Retinal proteome of albino hyperopic guinea pigs at postnatal day 14 (rows 1–508 of 6607)

Retinas were taken from young albino guinea pigs that had spontaneously developed hyperopic (long-sighted) eyes by two weeks after birth. Albino guinea pigs are more prone to myopia than pigmented ones, and these hyperopic albinos serve as a myopia-prone baseline. Proteins were labelled with isobaric tags and measured by mass spectrometry.

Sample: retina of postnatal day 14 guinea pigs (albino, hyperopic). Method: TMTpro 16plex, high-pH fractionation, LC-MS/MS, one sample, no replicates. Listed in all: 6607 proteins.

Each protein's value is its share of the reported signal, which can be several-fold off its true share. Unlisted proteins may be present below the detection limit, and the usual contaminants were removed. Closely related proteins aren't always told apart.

gene name,protein,amount (%)
Gapdh,Glyceraldehyde-3-phosphate dehydrogenase,0.61
Eno1,Alpha-enolase,0.54
Vim,Vimentin,0.48
Sag,S-antigen,0.47
DYNC1H1,Uncharacterized protein,0.42
SPTAN1,Uncharacterized protein,0.42
PKM,Pyruvate kinase,0.35
ALDOC,Fructose-bisphosphate aldolase,0.34
MAP1B,Uncharacterized protein,0.32
HSP90AA1,HATPase_c domain-containing protein,0.31
CLTC,Clathrin heavy chain,0.28
CROCC,Uncharacterized protein,0.28
PGK1,Phosphoglycerate kinase,0.27
HSPA8,Uncharacterized protein,0.26
TUBA1B,Tubulin alpha chain,0.26
MACF1,Uncharacterized protein,0.24
ACTG1,Uncharacterized protein,0.23
CKB,Uncharacterized protein,0.23
LOC100713875,L-lactate dehydrogenase,0.22
atp1a1,Sodium/potassium-transporting ATPase subunit alpha,0.21
AGL,Uncharacterized protein,0.21
HNRNPA2B1,Uncharacterized protein,0.2
HK1,Uncharacterized protein,0.2
EPB41L2,Erythrocyte membrane protein band 4.1 like 2,0.2
HNRNPM,Uncharacterized protein,0.19
NCL,Uncharacterized protein,0.19
MAP1A,Uncharacterized protein,0.19
DPYSL3,Amidohydro-rel domain-containing protein,0.19
TOP2B,DNA topoisomerase 2,0.18
Matr3,Uncharacterized protein,0.18
PLEC,Uncharacterized protein,0.18
Gnat1,Alpha-transducin,0.18
NUMA1,Uncharacterized protein,0.17
TPI1,Triosephosphate isomerase,0.17
MYH10,Myosin heavy chain 10,0.17
TLN2,Uncharacterized protein,0.17
RBP3,Retinol-binding protein 3,0.17
ACLY,ATP-citrate synthase,0.17
GLUL,Glutamine synthetase,0.17
CANX,Uncharacterized protein,0.17
ATP5F1A,ATP synthase subunit alpha,0.17
HNRNPU,Uncharacterized protein,0.16
GPI,Glucose-6-phosphate isomerase,0.16
HSP90B1,HATPase_c domain-containing protein,0.16
ANK2,Ankyrin 2,0.16
CALR,Uncharacterized protein,0.16
HSPA4L,Heat shock protein family A (Hsp70) member 4 like,0.16
FLNA,Uncharacterized protein,0.15
PRPF8,MPN domain-containing protein,0.15
STXBP1,Uncharacterized protein,0.15
Lmnb2,Uncharacterized protein,0.15
LOC100726872,Transferrin-like domain-containing protein,0.15
NCAM1,Uncharacterized protein,0.15
Atp1a3,Sodium/potassium-transporting ATPase subunit alpha,0.15
RBMX,RRM domain-containing protein,0.15
HSPA4,Uncharacterized protein,0.15
ABCA4,Uncharacterized protein,0.14
PDC,Phosducin domain-containing protein,0.14
Ywhae,14_3_3 domain-containing protein,0.14
STIP1,Uncharacterized protein,0.14
EEF2,Tr-type G domain-containing protein,0.14
DPYSL2,Amidohydro-rel domain-containing protein,0.14
Hspa5,Uncharacterized protein,0.14
MDH1,Malate dehydrogenase,0.13
Parp1,Poly [ADP-ribose] polymerase,0.13
LOC111756490,Histone H4,0.13
UBA1,UBA_e1_C domain-containing protein,0.13
CCT8,Uncharacterized protein,0.13
Nsf,Uncharacterized protein,0.13
LOC100717510,Histone H2B,0.13
SNRNP200,Uncharacterized protein,0.13
SLC25A5,Uncharacterized protein,0.13
GOT2,Aspartate aminotransferase,0.13
Ppia,Peptidyl-prolyl cis-trans isomerase,0.13
CA2,Alpha-carbonic anhydrase domain-containing protein,0.13
PGAM1,Phosphoglycerate mutase,0.13
DNM1,Uncharacterized protein,0.13
EPB41L3,FERM domain-containing protein,0.13
RCVRN,Uncharacterized protein,0.13
FASN,Carrier domain-containing protein,0.13
ATP5F1B,ATP synthase subunit beta,0.13
ACTN4,Uncharacterized protein,0.13
EPRS,Bifunctional glutamate/proline--tRNA ligase,0.13
PDE6C,Phosphodiesterase,0.12
GSTM1,Glutathione S-transferase,0.12
PDIA3,Protein disulfide-isomerase,0.12
CAND1,TIP120 domain-containing protein,0.12
Nono,Uncharacterized protein,0.12
ACO2,"Aconitate hydratase, mitochondrial",0.12
EIF3A,Eukaryotic translation initiation factor 3 subunit A,0.12
HIST1H1C,H15 domain-containing protein,0.12
MYO5A,Uncharacterized protein,0.12
Ckmt1a,"Creatine kinase U-type, mitochondrial",0.12
HSPD1,"60 kDa heat shock protein, mitochondrial",0.12
RLBP1,CRAL-TRIO domain-containing protein,0.11
VCP,Uncharacterized protein,0.11
PDE6A,Phosphodiesterase,0.11
SPTB,Spectrin beta chain,0.11
LMNB1,Uncharacterized protein,0.11
AP2A1,AP-2 complex subunit alpha,0.11
MSN,FERM domain-containing protein,0.11
Gnb1,Beta-transducin,0.11
HKDC1,Uncharacterized protein,0.11
TPR,"Translocated promoter region, nuclear basket protein",0.11
PYGB,"Alpha-1,4 glucan phosphorylase",0.11
ATP6V1A,Uncharacterized protein,0.11
ATP2A2,Calcium-transporting ATPase,0.11
ATP2B1,Calcium-transporting ATPase,0.11
GOT1,Aspartate aminotransferase,0.11
CCT3,T-complex protein 1 subunit gamma,0.11
KIF5B,Kinesin-like protein,0.11
LOC100721277,ATP-dependent RNA helicase DDX1,0.11
Hnrnpl,Uncharacterized protein,0.1
RANBP2,Uncharacterized protein,0.1
DHX9,Uncharacterized protein,0.1
BASP1,Brain abundant membrane attached signal protein 1,0.1
KHSRP,Uncharacterized protein,0.1
CCT4,T-complex protein 1 subunit delta,0.1
HNRNPR,Uncharacterized protein,0.1
Nefm,IF rod domain-containing protein,0.1
Aldoa,Fructose-bisphosphate aldolase,0.1
DDX17,Uncharacterized protein,0.1
CNTN1,Uncharacterized protein,0.1
VDAC2,Uncharacterized protein,0.1
Rho,Rhodopsin,0.1
Ubc,Uncharacterized protein,0.1
GDI1,Rab GDP dissociation inhibitor,0.099
MAP4,Microtubule-associated protein,0.099
TKT,Transket_pyr domain-containing protein,0.099
DDB1,CPSF_A domain-containing protein,0.099
PSIP1,PWWP domain-containing protein,0.098
NPEPPS,Aminopeptidase,0.098
GRK1,G protein-coupled receptor kinase,0.098
SMC1A,Structural maintenance of chromosomes protein,0.098
HSPA9,Uncharacterized protein,0.097
COPA,Coatomer subunit alpha,0.097
Dctn1,CAP-Gly domain-containing protein,0.097
Hnrnpc,RRM domain-containing protein,0.096
P4HB,Protein disulfide-isomerase,0.096
BSG,Uncharacterized protein,0.095
TALDO1,Transaldolase,0.095
TOP1,DNA topoisomerase I,0.095
PFKM,ATP-dependent 6-phosphofructokinase,0.095
PFKP,ATP-dependent 6-phosphofructokinase,0.095
PDIA4,Protein disulfide-isomerase A4,0.094
MYO6,Uncharacterized protein,0.094
AARS,AA_TRNA_LIGASE_II_ALA domain-containing protein,0.093
DST,Dystonin,0.093
THRAP3,Uncharacterized protein,0.093
SOD1,Cu/Zn superoxide dismutase,0.092
IMMT,MICOS complex subunit MIC60,0.092
Pdcd6ip,BRO1 domain-containing protein,0.091
ILF3,Uncharacterized protein,0.091
SLC25A3,Uncharacterized protein,0.091
YWHAZ,14_3_3 domain-containing protein,0.091
MDH2,Malate dehydrogenase,0.091
ENO2,Uncharacterized protein,0.091
Vdac1,Uncharacterized protein,0.091
DARS,AA_TRNA_LIGASE_II domain-containing protein,0.091
HNRNPA3,Uncharacterized protein,0.09
Eef1a1,Elongation factor 1-alpha,0.09
HSP90AB1,HATPase_c domain-containing protein,0.09
G6PD,Glucose-6-phosphate 1-dehydrogenase,0.09
SYT1,Uncharacterized protein,0.09
SMC3,Structural maintenance of chromosomes protein,0.089
HK2,Uncharacterized protein,0.089
SUGP2,Uncharacterized protein,0.088
Cct7,T-complex protein 1 subunit eta,0.087
HUWE1,Uncharacterized protein,0.086
YARS,Tyrosine--tRNA ligase,0.086
PGM1,Uncharacterized protein,0.086
CCT2,Uncharacterized protein,0.086
Hnrnpul2,B30.2/SPRY domain-containing protein,0.086
PYGL,"Alpha-1,4 glucan phosphorylase",0.086
LOC100733646,Histone H2A,0.085
LRP1,Uncharacterized protein,0.085
GSTM3,Uncharacterized protein,0.084
PDE6B,Phosphodiesterase,0.083
PCBP1,Uncharacterized protein,0.083
DDX39B,Uncharacterized protein,0.083
CCT5,Uncharacterized protein,0.083
Gstm2,Glutathione S-transferase,0.083
Cadps,Uncharacterized protein,0.083
TCP1,Uncharacterized protein,0.083
DPYSL4,Amidohydro-rel domain-containing protein,0.082
LDHB,L-lactate dehydrogenase,0.082
Anp32a,LRRcap domain-containing protein,0.082
SMARCA5,Uncharacterized protein,0.082
MYH14,Uncharacterized protein,0.082
KTN1,Rib_recp_KP_reg domain-containing protein,0.082
Chd4,Uncharacterized protein,0.081
CTBP2,Uncharacterized protein,0.08
HMGB1P1,High mobility group protein B1,0.08
Ap2b1,AP complex subunit beta,0.08
DHX15,Uncharacterized protein,0.08
H2AFY,Core histone macro-H2A,0.08
HADHA,Uncharacterized protein,0.079
SF3B3,CPSF_A domain-containing protein,0.079
Hmgn2,Uncharacterized protein,0.079
AKAP12,Uncharacterized protein,0.079
DMXL2,WD_REPEATS_REGION domain-containing protein,0.078
MECP2,Methyl-CpG-binding protein 2,0.077
PACSIN1,Uncharacterized protein,0.077
LOC100733423,Aldedh domain-containing protein,0.077
Hnrnph1,Uncharacterized protein,0.077
PRDX1,Thioredoxin domain-containing protein,0.076
IMPDH1,Inosine-5'-monophosphate dehydrogenase,0.076
LOC100717205,Heat shock protein family A (Hsp70) member 1B,0.076
CS,Citrate synthase,0.076
SUCLA2,Succinate--CoA ligase,0.076
LOC100734047,Protein phosphatase 2 scaffold subunit Aalpha,0.075
AKR1A1,Aldo_ket_red domain-containing protein,0.075
AKAP9,A-kinase anchoring protein 9,0.075
CNDP2,M20_dimer domain-containing protein,0.075
GUCY2D,Guanylate cyclase,0.074
ATP6V1B2,Vacuolar proton pump subunit B,0.074
SLC25A12,Uncharacterized protein,0.074
UQCRC2,Uncharacterized protein,0.074
MYBBP1A,Uncharacterized protein,0.074
MYH9,Uncharacterized protein,0.073
NEFL,IF rod domain-containing protein,0.073
RAB1A,Uncharacterized protein,0.073
FSCN1,Fascin,0.073
SAFB,Uncharacterized protein,0.073
ATP6V0A1,V-type proton ATPase subunit a,0.073
LOC100713990,Histone H2B,0.073
IDH3A,Isocitrate dehydrogenase,0.073
XPO1,Exportin 1,0.072
NDUFS1,Uncharacterized protein,0.072
PPA1,Uncharacterized protein,0.072
RGS9,Uncharacterized protein,0.072
SRRM2,CTD domain-containing protein,0.072
CCAR2,DBC1 domain-containing protein,0.072
Hp1bp3,Uncharacterized protein,0.071
Lrpprc,PPR_long domain-containing protein,0.071
CRMP1,Amidohydro-rel domain-containing protein,0.071
THOP1,Peptidase_M3 domain-containing protein,0.071
GANAB,Gal_mutarotas_2 domain-containing protein,0.07
NNT,Uncharacterized protein,0.07
PREP,Uncharacterized protein,0.07
H2AFY2,Core histone macro-H2A,0.07
INA,IF rod domain-containing protein,0.069
CTNNB1,Uncharacterized protein,0.069
SF3B1,SF3b1 domain-containing protein,0.069
AP2M1,MHD domain-containing protein,0.069
SRRT,Uncharacterized protein,0.069
LOC100729272,40S ribosomal protein S4,0.068
UBR4,UBR-type domain-containing protein,0.068
SART3,Uncharacterized protein,0.068
DDX5,Uncharacterized protein,0.068
Trim28,Uncharacterized protein,0.068
Rpl5,Ribosomal_L18_c domain-containing protein,0.068
Nefh,IF rod domain-containing protein,0.068
EEF1G,Uncharacterized protein,0.067
RTCB,tRNA-splicing ligase RtcB homolog,0.067
FAM169A,Uncharacterized protein,0.067
DDX46,Uncharacterized protein,0.067
POLR2B,DNA-directed RNA polymerase subunit beta,0.067
POR,NADPH--cytochrome P450 reductase,0.067
TUFM,Elongation factor Tu,0.067
PARK7,DJ-1_PfpI domain-containing protein,0.067
YWHAG,14_3_3 domain-containing protein,0.066
SEPT7,Septin-type G domain-containing protein,0.066
AP2A2,AP-2 complex subunit alpha,0.066
LOC100727341,Eukaryotic translation initiation factor 3 subunit C,0.066
USP5,Ubiquitin carboxyl-terminal hydrolase,0.066
ACO1,Uncharacterized protein,0.066
RAP1GDS1,Uncharacterized protein,0.066
SYNE2,Uncharacterized protein,0.066
SLC2A1,MFS domain-containing protein,0.066
MYEF2,Uncharacterized protein,0.066
CCT6A,Uncharacterized protein,0.065
CTNNA2,Catenin alpha 2,0.065
EIF4A3,Uncharacterized protein,0.065
ALDH9A1,Aldedh domain-containing protein,0.065
MPP2,Uncharacterized protein,0.064
BCAP31,Uncharacterized protein,0.064
SYNJ1,Uncharacterized protein,0.064
Pebp1,Uncharacterized protein,0.064
SMARCC2,Uncharacterized protein,0.064
ACSL6,AMP-binding domain-containing protein,0.064
COPB2,Coatomer subunit beta',0.064
FH,Uncharacterized protein,0.064
AP3B2,AP-3 complex subunit beta,0.064
Camk2d,Protein kinase domain-containing protein,0.064
EZR,FERM domain-containing protein,0.064
EFTUD2,Tr-type G domain-containing protein,0.064
Q8R4Z8,WD repeat1 protein,0.064
GNB3,WD_REPEATS_REGION domain-containing protein,0.063
SUPT5H,Transcription elongation factor SPT5,0.063
RPS3,KH type-2 domain-containing protein,0.063
Srsf1,Uncharacterized protein,0.063
PAFAH1B1,Platelet-activating factor acetylhydrolase IB subunit alpha,0.063
Pdha1,Pyruvate dehydrogenase E1 component subunit alpha,0.063
SMCHD1,SMC hinge domain-containing protein,0.063
VPS35,Vacuolar protein sorting-associated protein 35,0.063
St13,TPR_REGION domain-containing protein,0.063
HDLBP,Uncharacterized protein,0.062
RPS3A,40S ribosomal protein S3a,0.062
GLG1,Uncharacterized protein,0.062
GSTP1,Uncharacterized protein,0.062
GNGT1,Guanine nucleotide-binding protein subunit gamma,0.062
AHCYL1,AdoHcyase_NAD domain-containing protein,0.062
EPB41,FERM domain-containing protein,0.062
CLIP1,Uncharacterized protein,0.062
RBM14,Uncharacterized protein,0.061
RRBP1,Rib_recp_KP_reg domain-containing protein,0.061
IDH1,Isocitrate dehydrogenase,0.061
PFKL,ATP-dependent 6-phosphofructokinase,0.061
NAPB,Uncharacterized protein,0.061
USO1,Uncharacterized protein,0.061
FAM120A,Uncharacterized protein,0.061
Eif4a2,Uncharacterized protein,0.061
SLC12A5,Uncharacterized protein,0.061
H0V4H8,KH domain-containing protein,0.06
USP7,Uncharacterized protein,0.06
SLC16A1,MFS domain-containing protein,0.06
PPID,Uncharacterized protein,0.06
PDS5B,Uncharacterized protein,0.06
CKAP5,Uncharacterized protein,0.06
MAP3K5,Protein kinase domain-containing protein,0.06
SYN1,Uncharacterized protein,0.06
PSMC1,AAA domain-containing protein,0.06
USP9X,USP domain-containing protein,0.06
PGD,"6-phosphogluconate dehydrogenase, decarboxylating",0.059
BAZ1B,Bromodomain adjacent to zinc finger domain 1B,0.059
BCLAF1,Uncharacterized protein,0.059
SYNM,IF rod domain-containing protein,0.059
GTF2I,Uncharacterized protein,0.059
RACK1,WD_REPEATS_REGION domain-containing protein,0.059
AHCY,AdoHcyase_NAD domain-containing protein,0.059
SND1,Staphylococcal nuclease domain-containing protein,0.059
Sfpq,RRM domain-containing protein,0.059
Cse1l,Importin N-terminal domain-containing protein,0.059
RPL3,Uncharacterized protein,0.059
AKR1B1,Aldo_ket_red domain-containing protein,0.059
Lta4h,Leukotriene A(4) hydrolase,0.059
DPYSL5,Amidohydro-rel domain-containing protein,0.059
MAO-A,Amine oxidase,0.059
TOMM70,TPR_REGION domain-containing protein,0.059
Rtn4,Reticulon,0.059
AP3D1,AP-3 complex subunit delta,0.058
SNAP91,ENTH domain-containing protein,0.058
NAPA,Uncharacterized protein,0.058
ATP6V1C1,V-type proton ATPase subunit C,0.058
KIF1A,Uncharacterized protein,0.058
RDX,FERM domain-containing protein,0.058
HADHB,Uncharacterized protein,0.058
PHB2,PHB domain-containing protein,0.057
UPF1,Uncharacterized protein,0.057
SNAP25,Synaptosomal-associated protein,0.057
ACAD8,Uncharacterized protein,0.057
DCTN2,Uncharacterized protein,0.057
NUP93,Nuclear pore complex protein Nup93,0.056
GNB5,WD_REPEATS_REGION domain-containing protein,0.056
PTPN11,Tyrosine-protein phosphatase non-receptor type,0.056
GUK1,Guanylate kinase-like domain-containing protein,0.056
GPRIN1,GRIN_C domain-containing protein,0.056
ATIC,5-aminoimidazole-4-carboxamide ribonucleotide formyltransferase/IMP cyclohydrolase,0.056
SYP,MARVEL domain-containing protein,0.056
Tjp2,Uncharacterized protein,0.056
CALB2,Uncharacterized protein,0.056
SEC31A,WD_REPEATS_REGION domain-containing protein,0.055
SSB,Uncharacterized protein,0.055
RARS,Uncharacterized protein,0.055
CRYM,Uncharacterized protein,0.055
LSS,Terpene cyclase/mutase family member,0.055
MPP6,Uncharacterized protein,0.055
KARS,Lysine--tRNA ligase,0.055
CALB1,Uncharacterized protein,0.055
PRPH2,Uncharacterized protein,0.055
Prkaca,Uncharacterized protein,0.055
ANXA6,Annexin,0.055
EEA1,Early endosome antigen 1,0.054
UQCRC1,Uncharacterized protein,0.054
XPNPEP1,Uncharacterized protein,0.054
SV2A,MFS domain-containing protein,0.054
VCL,Uncharacterized protein,0.054
Clasp2,Uncharacterized protein,0.054
CMAS,Uncharacterized protein,0.054
PSMD1,26S proteasome non-ATPase regulatory subunit 1,0.054
MTA2,Uncharacterized protein,0.054
FARSB,B5 domain-containing protein,0.054
Map2,Microtubule-associated protein,0.054
SF3A1,Uncharacterized protein,0.054
HYOU1,Uncharacterized protein,0.054
LOC100713781,Uncharacterized protein,0.054
SCRN1,Uncharacterized protein,0.054
SF3B2,SAP domain-containing protein,0.054
RPN1,Dolichyl-diphosphooligosaccharide--protein glycosyltransferase subunit 1,0.054
ALDH7A1,Aldedh domain-containing protein,0.053
UBA2,SUMO-activating enzyme subunit 2,0.053
UGGT1,Uncharacterized protein,0.053
STX3,t-SNARE coiled-coil homology domain-containing protein,0.053
TCERG1,Uncharacterized protein,0.053
Dbi,ACB domain-containing protein,0.053
Pabpc1,Polyadenylate-binding protein,0.053
PRKCA,Protein kinase C,0.053
AGPAT3,PlsC domain-containing protein,0.053
PSMA1,Proteasome subunit alpha type,0.053
TFAM,Uncharacterized protein,0.053
RNMT,mRNA cap guanine-N7 methyltransferase,0.052
Cfl1,ADF-H domain-containing protein,0.052
HNRNPF,Uncharacterized protein,0.052
SLC25A11,Uncharacterized protein,0.052
HSPA12A,Uncharacterized protein,0.052
GDI2,Rab GDP dissociation inhibitor,0.052
LMNA,Lamin A/C,0.052
Ctsd,Peptidase A1 domain-containing protein,0.052
DNM1L,Uncharacterized protein,0.052
NOP58,NOP58 ribonucleoprotein,0.052
AMPD2,AMP deaminase,0.052
HDGF,Uncharacterized protein,0.052
PITPNA,Uncharacterized protein,0.052
PSMC3,AAA domain-containing protein,0.052
SEC23A,Protein transport protein SEC23,0.051
HARS,"Histidine--tRNA ligase, cytoplasmic",0.051
Hnrnpa1,RRM domain-containing protein,0.051
HDGFL3,PWWP domain-containing protein,0.051
PC,Pyruvate carboxylase,0.051
AIFM1,Uncharacterized protein,0.051
Hnrnpul1,Uncharacterized protein,0.051
CTNND1,Uncharacterized protein,0.051
CUL3,CULLIN_2 domain-containing protein,0.051
RHOT1,Mitochondrial Rho GTPase,0.051
SRSF4,Uncharacterized protein,0.051
RAB3A,Uncharacterized protein,0.051
NDUFV1,"NADH dehydrogenase [ubiquinone] flavoprotein 1, mitochondrial",0.051
PADI2,Uncharacterized protein,0.051
SHMT1,Serine hydroxymethyltransferase,0.05
PSMD2,26S proteasome non-ATPase regulatory subunit 2,0.05
ARCN1,Coatomer subunit delta,0.05
HNRNPAB,Uncharacterized protein,0.05
RPL4,Ribos_L4_asso_C domain-containing protein,0.05
FKBP4,Peptidylprolyl isomerase,0.05
Sdha,"Succinate dehydrogenase [ubiquinone] flavoprotein subunit, mitochondrial",0.05
DNM3,Dynamin 3,0.05
FUBP1,Uncharacterized protein,0.05
GLS,Glutaminase,0.049
NOP56,Nop domain-containing protein,0.049
DSTN,ADF-H domain-containing protein,0.049
G4WF76,Protein DEK,0.049
ABAT,Uncharacterized protein,0.049
KPNB1,Importin N-terminal domain-containing protein,0.049
COPB1,Coatomer subunit beta,0.048
PRPF6,Uncharacterized protein,0.048
Rps2,S5 DRBM domain-containing protein,0.048
PSMD3,PCI domain-containing protein,0.048
IQGAP1,Uncharacterized protein,0.048
TULP1,Tubby like protein 1,0.048
HMGB2,Uncharacterized protein,0.048
Atp5f1c,ATP synthase subunit gamma,0.048
CYB5R3,NADH-cytochrome b5 reductase,0.048
Ipo5,Importin N-terminal domain-containing protein,0.048
CPLX4,Uncharacterized protein,0.048
CASK,Uncharacterized protein,0.048
HDGFL2,PWWP domain-containing protein,0.048
ROCK2,Rho-associated protein kinase,0.047
GALM,Aldose 1-epimerase,0.047
YLPM1,YLP motif containing 1,0.047
DLG1,Discs large MAGUK scaffold protein 1,0.047
TBCD,TFCD_C domain-containing protein,0.047
ZFR,Zinc finger RNA binding protein,0.047
PNP,Purine nucleoside phosphorylase,0.047
CTNNA1,Uncharacterized protein,0.047
PITPNM1,DDHD domain-containing protein,0.047
NRXN3,Neurexin 3,0.047
TARS,AA_TRNA_LIGASE_II domain-containing protein,0.046
CALU,Uncharacterized protein,0.046
DPP3,Dipeptidyl peptidase 3,0.046
CALM1,Uncharacterized protein,0.046
AK1,Adenylate kinase isoenzyme 1,0.046
TCEA1,Uncharacterized protein,0.046
WDR44,WD_REPEATS_REGION domain-containing protein,0.046
RPL6,60S ribosomal protein L6,0.046
ALDH1L1,10-formyltetrahydrofolate dehydrogenase,0.046
PRKAR2A,Uncharacterized protein,0.046
PRMT1,Methyltransf_25 domain-containing protein,0.046
ACAT1,Uncharacterized protein,0.046
AFDN,Uncharacterized protein,0.046
Hsph1,Uncharacterized protein,0.046
GPHN,Molybdopterin molybdenumtransferase,0.046
CPT2,Carn_acyltransf domain-containing protein,0.046
ADD1,Aldolase_II domain-containing protein,0.046
ME2,Malic enzyme,0.046
PRMT5,Protein arginine N-methyltransferase 5,0.046
RUFY3,RUN domain-containing protein,0.045
RUVBL2,RuvB-like helicase,0.045
IARS,"Isoleucine--tRNA ligase, cytoplasmic",0.045
DCLK1,Uncharacterized protein,0.045
IDH3B,Isocitrate dehydrogenase,0.045
SUPT6H,Transcription elongation factor spt6,0.045
Dld,Dihydrolipoyl dehydrogenase,0.045
LOC100715002,"10 kDa heat shock protein, mitochondrial",0.045
PI4KA,Uncharacterized protein,0.045
CUL5,CULLIN_2 domain-containing protein,0.045
STX1B,t-SNARE coiled-coil homology domain-containing protein,0.045
PSPC1,Uncharacterized protein,0.045
PPP1CA,Serine/threonine-protein phosphatase,0.045
GUCY1A1,Guanylate cyclase domain-containing protein,0.045
PRDX6,Thioredoxin domain-containing protein,0.045
TERF2IP,Uncharacterized protein,0.045
Cap1,Adenylyl cyclase-associated protein,0.045
AMPH,Uncharacterized protein,0.045
LOC100724384,Transcription intermediary factor 1-beta,0.045
Mapt,Microtubule-associated protein,0.045
Polr2a,DNA-directed RNA polymerase subunit,0.044
BZW2,Basic leucine zipper and W2 domains 2,0.044

Alongside glycolytic enzymes and cytoskeletal proteins, the top of the list holds rod phototransduction proteins such as S-antigen (rod arrestin) and rod transducin alpha. Retinol-binding protein 3 (IRBP), which carries retinoids between photoreceptors and the pigment epithelium, and the Müller glial enzyme glutamine synthetase also rank high. Albumin is present because the tissue carries blood.